## SQSTM1 (Sequestosome-1), Homo sapiens [Q13501] (entries 1 to 256 of 1282)

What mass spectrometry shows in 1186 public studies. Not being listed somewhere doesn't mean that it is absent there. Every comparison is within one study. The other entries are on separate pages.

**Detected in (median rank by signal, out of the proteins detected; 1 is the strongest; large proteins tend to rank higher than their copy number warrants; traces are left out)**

• A549-ACE2 cells (Homo sapiens with Severe acute respiratory syndrome-related coronavirus) | rank 56 of 5700 (1 study)
• Caki-2 cells | rank 47 of 2100 (2 studies, 42 to 52)
• CaOV3 cells | rank 87 of 5000 (1 study)
• H1944 cells | rank 65 of 2700 (1 study)
• H4 cells | rank 120 of 5100 (1 study)
• NUGC cells | rank 84 of 2200 (1 study)
• HCCLM3 cells | rank 140 of 5800 (1 study)
• Huh1 cells | rank 170 of 5900 (2 studies, 66 to 260)
• LM2 cells | rank 210 of 7400 (1 study)
• Patu-T cells | rank 130 of 2800 (1 study)
• OV81.2 cells | rank 220 of 7200 (1 study)
• skin-derived mast cells | rank 180 of 4100 (1 study)
• LM3 cells | rank 200 of 5300 (1 study)
• cholangiocytes | rank 250 of 7500 (1 study)
• IMR-90 cells | rank 270 of 7500 (1 study)
• ECRF24 cells | rank 180 of 3300 (1 study)
• H226 cells | rank 200 of 3100 (1 study)
• HCC38 cells | rank 110 of 960 (1 study)
• ACHN cells | rank 220 of 3400 (1 study)
• mature monocyte-derived dendritic cells (Homo sapiens with human herpesvirus 1) | rank 230 of 3800 (1 study)
• monocyte-derived mature dendritic cells | rank 250 of 3900 (1 study)
• gingival fibroblasts (Homo sapiens with Human alphaherpesvirus 1) | rank 290 of 5200 (1 study)
• MDA-MB-436 cells | rank 160 of 1600 (1 study)
• NCI-H1650 cells | rank 240 of 3300 (1 study)
• mature monocyte-derived dendritic cells | rank 250 of 3800 (1 study)
• OV231 cells | rank 360 of 7200 (1 study)
• U-87 MG cells | rank 370 of 7400 (3 studies, 130 to 980)
• SU.86.86 cells | rank 390 of 7900 (1 study)
• lung microvascular endothelial cells | rank 310 of 4600 (1 study)
• mature monocyte-derived dendritic cells (Homo sapiens with human herpesvirus 2) | rank 300 of 3800 (1 study)
• AsPC-1 cells | rank 330 of 4000 (3 studies, 260 to 370)
• OVCAR-3 cells | rank 460 of 7300 (3 studies, 350 to 1100)
• SNU-475 cells | rank 170 of 1000 (1 study)
• monocyte-derived mature dendritic cells (Homo sapiens with Human alphaherpesvirus 2) | rank 340 of 3900 (1 study)
• hepatic stellate cells | rank 440 of 6400 (1 study)
• monocyte-derived mature dendritic cells (Homo sapiens with Human alphaherpesvirus 1) | rank 350 of 3900 (1 study)
• olfactory neuroepithelial cells | rank 310 of 2900 (1 study)
• UMRC-2 cells | rank 280 of 2400 (1 study)
• pancreatic ductal adenocarcinoma cells | rank 220 of 1400 (1 study)
• pancreatic stroma | rank 430 of 5300 (1 study)
• SeAx cells | rank 360 of 3500 (1 study)
• JHOC-5 cells | rank 510 of 6900 (2 studies, 320 to 690)
• SK-MEL-28 cells | rank 530 of 7000 (2 studies, 410 to 650)
• K029A cells | rank 520 of 6600 (1 study)
• MNT-1 cells | rank 490 of 5800 (2 studies, 480 to 500)
• Panc-1 cells | rank 480 of 5600 (8 studies, middle half 310 to 690)
• 1321N1 cells | rank 670 of 11000 (1 study)
• PL45 cells | rank 320 of 2500 (1 study)
• NUGC-4 cells | rank 320 of 2300 (1 study)
• Huh7 cells (Homo sapiens with Poliovirus) | rank 280 of 1800 (1 study)
• SK-MEL-2 cells | rank 550 of 6600 (1 study)
• 451Lu cells | rank 430 of 4000 (1 study)
• Tig120 fibroblasts | rank 400 of 3500 (1 study)
• SW1463 cells | rank 660 of 8600 (1 study)
• HGEK-16 gingival keratinocytes (Homo sapiens with Aggregatibacter aphrophilus) | rank 410 of 3300 (1 study)
• WM-266-4 cells | rank 360 of 2500 (1 study)
• Ewing sarcoma cells | rank 620 of 7300 (1 study)
• HFF-1 cells (Homo sapiens with Monkeypox virus) | rank 420 of 3000 (1 study)
• glioma stem cells | rank 650 of 7000 (3 studies, 620 to 2500)
• iPSC-derived retinal pigment epithelium | rank 670 of 7600 (1 study)
• endothelial cells | rank 520 of 4300 (1 study)
• DU145 cells | rank 630 of 6200 (2 studies, 460 to 810)
• Huh7 cells | rank 690 of 7000 (12 studies, middle half 500 to 990)
• HGEK-16 gingival keratinocytes (Homo sapiens with Aggregatibacter aphrophilus with Aggregatibacter actinomycetemcomitans) | rank 480 of 3300 (1 study)
• HPDE cells | rank 420 of 2500 (1 study)
• A549 cells (Homo sapiens with Severe acute respiratory syndrome coronavirus 2) | rank 550 of 4100 (4 studies, 260 to 930)
• Panc 10.05 cells | rank 640 of 5500 (1 study)
• Caki-1 cells | rank 420 of 2300 (2 studies, 310 to 520)
• A549 cells (Homo sapiens with Influenza A virus) | rank 730 of 7100 (4 studies, 370 to 3300)
• HGEK-16 gingival keratinocytes | rank 500 of 3100 (1 study)
• SW480 and SW620 cells | rank 540 of 3700 (1 study)
• HGEK-16 gingival keratinocytes (Homo sapiens with Aggregatibacter actinomycetemcomitans) | rank 520 of 3300 (1 study)
• glioblastoma stem cells | rank 490 of 2900 (2 studies, 470 to 510)
• EGI-1 cells | rank 690 of 5800 (1 study)
• PEO1 cells | rank 720 of 6300 (1 study)
• SK-MEL-239 cells | rank 640 of 4700 (1 study)
• RCC4 cells | rank 750 of 6300 (1 study)
• KM12 cells | rank 770 of 6700 (1 study)
• tumor pericytes | rank 700 of 5600 (1 study)
• LX-2 cells | rank 820 of 7300 (2 studies, 700 to 940)
• gastric cancer cell lines | rank 830 of 7500 (1 study)
• bladder cancer cell lines | rank 680 of 4900 (1 study)
• GAMG cells | rank 830 of 7000 (2 studies, 520 to 1100)
• alveolar type 2 epithelial cells | rank 520 of 2600 (1 study)
• Huh7 cells (Homo sapiens with Severe acute respiratory syndrome coronavirus 2) | rank 790 of 5900 (2 studies, 570 to 1000)
• A-498 cells | rank 760 of 5300 (2 studies, 67 to 1400)
• hematopoietic stem cells | rank 620 of 3500 (1 study)
• BLM cells | rank 920 of 7700 (1 study)
• A549-hACE2 cells (Homo sapiens with Severe acute respiratory syndrome coronavirus 2) | rank 860 of 6700 (1 study)
• MKN45 cells | rank 520 of 2400 (1 study)
• UPMM3 cells | rank 610 of 3200 (1 study)
• SQ20B cells | rank 610 of 3200 (1 study)
• A1847 cells | rank 720 of 4400 (1 study)
• bronchial epithelial cells (Homo sapiens with Severe acute respiratory syndrome-related coronavirus) | rank 810 of 5400 (1 study)
• A375R cells | rank 840 of 5600 (1 study)
• OVCAR-8 cells | rank 880 of 6000 (3 studies, 530 to 1100)
• pericytes (Homo sapiens with Severe acute respiratory syndrome coronavirus 2) | rank 910 of 6500 (1 study)
• Huh7 cells (Homo sapiens with Zika virus) | rank 480 of 1800 (1 study)
• LS174T cells | rank 790 of 4700 (2 studies, 720 to 850)
• H441 cells | rank 1000 of 7600 (3 studies, 530 to 1200)
• bile duct | rank 780 of 4600 (1 study)
• pericytes (Homo sapiens with Human immunodeficiency virus 1 with Severe acute respiratory syndrome coronavirus 2) | rank 930 of 6500 (1 study)
• HSC-6 cells | rank 660 of 3200 (1 study)
• WPMY-1 cells | rank 640 of 3100 (1 study)
• Huh7 cells (Homo sapiens with SARS coronavirus) | rank 930 of 6500 (1 study)
• BeWo b30 cells | rank 740 of 4000 (1 study)
• ML-2 cells | rank 890 of 5800 (1 study)
• low-grade serous ovarian carcinoma cell lines | rank 880 of 5500 (1 study)
• bronchial epithelial cells (Homo sapiens with Severe acute respiratory syndrome coronavirus 2) | rank 880 of 5400 (1 study)
• colon cancer cells | rank 940 of 6100 (1 study)
• MDA-MB-231 cells | rank 780 of 4200 (39 studies, middle half 520 to 1500)
• HUVEC-CS cells | rank 930 of 5900 (1 study)
• BJ-5ta cells | rank 970 of 6400 (1 study)
• RPMI-8226 cells | rank 840 of 4900 (3 studies, 680 to 2200)
• NCI-H660 cells | rank 1200 of 9500 (1 study)
• HT-1080 cells | rank 860 of 5000 (5 studies, 630 to 2700)
• A549 cells | rank 960 of 6200 (31 studies, middle half 430 to 1200)
• primary hepatocytes | rank 920 of 5400 (2 studies, 870 to 960)
• A549-hACE2 cells | rank 1000 of 6700 (1 study)
• PANC-1 and stellate cell co-culture | rank 580 of 2200 (1 study)
• A431 cells | rank 980 of 6200 (4 studies, 590 to 3000)
• liver sinusoidal endothelial cells | rank 1000 of 6800 (1 study)
• Calu-3 cells | rank 1100 of 7400 (2 studies, 490 to 1700)
• monocyte-derived macrophages | rank 890 of 5000 (8 studies, middle half 620 to 1400)
• MD55A3 cells | rank 1100 of 7700 (1 study)
• HFF-1 cells (Homo sapiens with Human betaherpesvirus 5) | rank 900 of 5100 (1 study)
• SCC61 cells | rank 730 of 3300 (1 study)
• Calu-3 cells (Homo sapiens with Severe acute respiratory syndrome coronavirus 2) | rank 1100 of 7400 (4 studies, 510 to 3100)
• SUM159PT cells | rank 960 of 5600 (6 studies, 190 to 3000)
• HMC3 cells | rank 1200 of 8100 (2 studies, 860 to 1500)
• testicular peritubular cells | rank 650 of 2600 (2 studies, 640 to 670)
• SW1990 cells | rank 1100 of 7000 (1 study)
• DLD-1 cells | rank 800 of 3800 (9 studies, middle half 710 to 990)
• H1299 cells | rank 1100 of 7300 (3 studies, 520 to 1200)
• HFFF-TERT fibroblasts (Homo sapiens with human cytomegalovirus) | rank 990 of 5800 (1 study)
• H1975 cells | rank 720 of 3000 (1 study)
• SK-HEP-1 cells | rank 800 of 3600 (1 study)
• OE19 cells | rank 760 of 3200 (1 study)
• lymphoma cell lines | rank 1300 of 9100 (1 study)
• bronchoalveolar lavage fluid | rank 920 of 4600 (1 study)
• hCMEC/D3 cells | rank 1000 of 5500 (2 studies, 510 to 1500)
• foreskin fibroblasts | rank 740 of 3000 (3 studies, 690 to 1800)
• SK-MEL-147 cells | rank 1200 of 8000 (1 study)
• bone marrow stromal stem cells | rank 830 of 3700 (1 study)
• A549 cells (Homo sapiens with Human adenovirus C serotype 5) | rank 1000 of 5600 (1 study)
• OECM-1 cells | rank 1100 of 6700 (1 study)
• UM-UC-3 cells | rank 880 of 4100 (2 studies, 800 to 970)
• HMEC-1 cells | rank 790 of 3300 (1 study)
• Hs 766T cells | rank 680 of 2400 (2 studies, 480 to 880)
• pancreatic cancer cells | rank 1200 of 7000 (2 studies, 530 to 1800)
• PC-3 cells | rank 1100 of 6400 (9 studies, middle half 1000 to 1700)
• SCC13 cells | rank 920 of 4400 (1 study)
• MelJuSo cells | rank 990 of 5000 (2 studies, 800 to 1200)
• A431/CCKBR cells | rank 830 of 3500 (1 study)
• valve interstitial cells | rank 1200 of 7600 (1 study)
• BT12 cells | rank 680 of 2400 (1 study)
• hTERT RPE-1 cells | rank 1200 of 7100 (3 studies, 1100 to 2200)
• MM.1S cells | rank 1100 of 5600 (8 studies, middle half 860 to 1400)
• HFE145 cells | rank 690 of 2400 (1 study)
• cultured cancer cells | rank 1300 of 8300 (1 study)
• myospheres | rank 710 of 2500 (1 study)
• dermal fibroblasts | rank 1100 of 5700 (9 studies, middle half 760 to 1300)
• UPMD2 cells | rank 810 of 3200 (1 study)
• endothelial colony forming cells | rank 1300 of 8300 (1 study)
• 786-O cells | rank 580 of 1600 (3 studies, 310 to 950)
• BxPC-3 cells | rank 840 of 3300 (3 studies, 400 to 850)
• KGN cells | rank 940 of 4100 (3 studies, 930 to 1400)
• VM-Cub-1 cells | rank 720 of 2400 (1 study)
• SK-OV-3 cells | rank 970 of 4400 (4 studies, 330 to 1700)
• H4 neuroglioma cells | rank 870 of 3500 (1 study)
• A549 cells (Homo sapiens with Influenza B virus) | rank 1100 of 5300 (1 study)
• HCT-15 cells | rank 1100 of 5900 (2 studies, 490 to 1800)
• pancreatic cancer cell lines | rank 880 of 3500 (1 study)
• C-28/I2 cells | rank 920 of 3800 (1 study)
• articular chondrocytes | rank 940 of 4000 (2 studies, 430 to 1500)
• ACH-3P cells | rank 760 of 2600 (1 study)
• Huh7 cells (Homo sapiens with Dengue virus) | rank 650 of 1800 (1 study)
• AMO-1 cells | rank 950 of 3900 (2 studies, 670 to 1200)
• BT-549 cells | rank 1200 of 5900 (4 studies, 270 to 1700)
• triple-negative breast cancer cells | rank 730 of 2300 (1 study)
• HPNE cells | rank 1100 of 4900 (1 study)
• cultured breast cell line | rank 1300 of 6900 (1 study)
• A375 cells | rank 1200 of 5900 (14 studies, middle half 970 to 1400)
• HFE cells | rank 640 of 1700 (1 study)
• Hep3B2.1-7 cells | rank 1300 of 6600 (1 study)
• trophectoderm stem cells | rank 850 of 3000 (1 study)
• A549 cells (Homo sapiens with Simian adenovirus Y25 with Severe acute respiratory syndrome coronavirus 2) | rank 1300 of 6400 (1 study)
• Capan-2 cells | rank 770 of 2400 (3 studies, 380 to 1900)
• THP-1 macrophages | rank 1100 of 4900 (7 studies, 540 to 3200)
• SCC-25 cells | rank 900 of 3300 (1 study)
• H1688 cells | rank 730 of 2200 (1 study)
• U251 cells | rank 1200 of 5400 (3 studies, 120 to 2200)
• SNU-423 cells | rank 1300 of 6600 (1 study)
• bronchial epithelial cells | rank 1100 of 4600 (2 studies, 750 to 1400)
• NT2 cells | rank 1300 of 6100 (2 studies, 200 to 2300)
• AC16 cells | rank 1300 of 6500 (2 studies, 750 to 1900)
• femoral artery | rank 980 of 3600 (1 study)
• umbilical vein endothelial cells | rank 1100 of 4100 (6 studies, 260 to 1700)
• JSQ-3 cells | rank 940 of 3300 (1 study)
• T24 cells | rank 1100 of 4400 (4 studies, 500 to 2000)
• HK-2 cells (Homo sapiens with Severe acute respiratory syndrome coronavirus 2) | rank 1100 of 4300 (1 study)
• bone marrow mesenchymal stem cells | rank 1000 of 4000 (3 studies, 400 to 3900)
• CFPAC-1 cells | rank 780 of 2200 (2 studies, 760 to 790)
• sperm | rank 1200 of 5000 (3 studies, 1100 to 3400)
• MUTZ-3 cells | rank 1100 of 4200 (1 study)
• DKFZ-BT66 cells | rank 1300 of 5700 (1 study)
• RPTEC/TERT1 cells | rank 970 of 3300 (2 studies, 760 to 1200)
• HPAC cells | rank 830 of 2400 (3 studies, 740 to 1100)
• OE33 cells | rank 1100 of 4600 (2 studies, 620 to 1700)
• subcutaneous adipose tissue | rank 1200 of 4800 (2 studies, 550 to 1800)
• tonsil | rank 1200 of 5000 (1 study)
• NCM460 cells | rank 620 of 1300 (1 study)
• cultured adipocytes | rank 1300 of 6000 (1 study)
• pericytes | rank 1400 of 6500 (1 study)
• tumor-associated macrophages | rank 1200 of 4700 (2 studies, 580 to 1800)
• prostate cancer cells | rank 1500 of 7100 (3 studies, 180 to 2700)
• EBC-1 cells | rank 1200 of 5000 (2 studies, 1000 to 1500)
• Mono-Mac-6 cells | rank 1400 of 6000 (1 study)
• NLF cells | rank 1100 of 3600 (1 study)
• 1BR3-hTERT cells | rank 1500 of 7400 (1 study)
• JJN-3 cells | rank 1600 of 8400 (1 study)
• skin mast cells | rank 960 of 2900 (1 study)
• BT40 cells | rank 1200 of 4600 (1 study)
• metastatic tumor | rank 820 of 2100 (1 study)
• SKOV3-IP1 cells | rank 1400 of 6300 (1 study)
• THP-1 cells (Homo sapiens with Semliki Forest virus) | rank 1300 of 4900 (1 study)
• MKN cells | rank 850 of 2200 (1 study)
• Huh-7 Lunet cells | rank 940 of 2700 (1 study)
• VL-17A cells | rank 1400 of 6100 (1 study)
• MFM223 and MDA-MB-231 cells | rank 1500 of 6900 (1 study)
• UPMM2 cells | rank 1000 of 3000 (1 study)
• circulating osteoprogenitor cells | rank 980 of 2900 (1 study)
• MIA PaCa-2 cells | rank 1300 of 5100 (11 studies, middle half 890 to 1800)
• C3A cells | rank 1100 of 3400 (1 study)
• liver spheroids | rank 1100 of 3700 (2 studies, 710 to 1600)
• H460 cells | rank 1300 of 4800 (2 studies, 590 to 2000)
• HT-29 cells | rank 1600 of 7100 (6 studies, 960 to 3000)
• SUIT-2 cells | rank 890 of 2300 (2 studies, 650 to 1100)
• HFFF-TERT fibroblasts | rank 1600 of 6900 (2 studies, 1200 to 1900)
• A549-ACE2 cells (Homo sapiens with Severe acute respiratory syndrome coronavirus 2) | rank 1400 of 5700 (3 studies, 66 to 4000)
• MCF7-TR cells | rank 1100 of 3100 (1 study)
• MM6 cells | rank 1500 of 5900 (1 study)
• intrahepatic cholangiocarcinoma cell lines | rank 970 of 2700 (1 study)
• head and neck squamous cell carcinoma tumor | rank 1800 of 9200 (1 study)
• RKO cells | rank 1400 of 5600 (8 studies, middle half 1100 to 2100)
• BT-20 cells | rank 1500 of 6000 (2 studies, 1400 to 1500)
• epithelial cells | rank 1000 of 2900 (1 study)
• brain microvascular endothelial cells | rank 1300 of 4900 (5 studies, 1000 to 1700)
• iris | rank 1000 of 2800 (1 study)
• CuFi-5 cells | rank 1200 of 3700 (1 study)
• trophoblast stem cells | rank 1400 of 5200 (2 studies, 1300 to 1500)
• HPAF-II cells | rank 1000 of 2700 (3 studies, 910 to 2300)
• SW48 cells | rank 1100 of 3400 (1 study)
• breast cell lines | rank 950 of 2300 (1 study)
• iPSC-derived myoblasts | rank 1500 of 5700 (1 study)
• TEX cells | rank 1600 of 6800 (1 study)